Catenin alpha-1 (CTNNA1) in Oryctolagus cuniculus [Q59I72]

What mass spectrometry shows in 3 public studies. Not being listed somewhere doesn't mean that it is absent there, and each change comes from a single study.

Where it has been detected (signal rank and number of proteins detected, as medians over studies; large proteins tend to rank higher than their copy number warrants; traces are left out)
• heart left ventricle — rank 150 of 4300 (1 study)
• adipose-derived mesenchymal stem cells — rank 360 of 1800 (1 study)
• liver (Oryctolagus cuniculus with Rabbit haemorrhagic disease virus) — rank 760 of 1200 (1 study)